== Bos taurus Isoamyl acetate-hydrolyzing esterase 1 homolog (IAH1) ==

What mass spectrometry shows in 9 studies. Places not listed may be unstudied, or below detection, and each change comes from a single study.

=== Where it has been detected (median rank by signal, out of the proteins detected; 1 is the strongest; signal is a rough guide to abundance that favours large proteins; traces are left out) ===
- kidney [no. 570 of 5200 (1 study)]
- submandibular gland [no. 760 of 3100 (1 study)]
- granulosa cells [no. 1200 of 4100 (1 study)]
- vitreous humor [no. 630 of 1200 (1 study)]
- anterior pituitary [no. 1500 of 3800 (1 study)]
- testis [no. 1800 of 4400 (1 study)]
- sperm [no. 1500 of 2500 (1 study)]
- rumen epithelium [no. 2000 of 3000 (1 study)]

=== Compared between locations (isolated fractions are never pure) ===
- endometrium vs oviduct — Bos taurus decellularized extracellular matrix — 2.8x lower (n=10)